## Salmo salar LOC100194644, Phosphoglycerate mutase

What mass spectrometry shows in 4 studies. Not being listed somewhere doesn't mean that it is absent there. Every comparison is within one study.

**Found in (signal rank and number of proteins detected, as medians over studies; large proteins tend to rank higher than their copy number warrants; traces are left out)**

  foodcrust; #33 of 190 (1 study)
  blood serum; #130 of 440 (1 study)
  blood plasma; #190 of 370 (1 study)
  medulla oblongata; #5800 of 9100 (1 study)
  pituitary gland; #6400 of 9400 (1 study)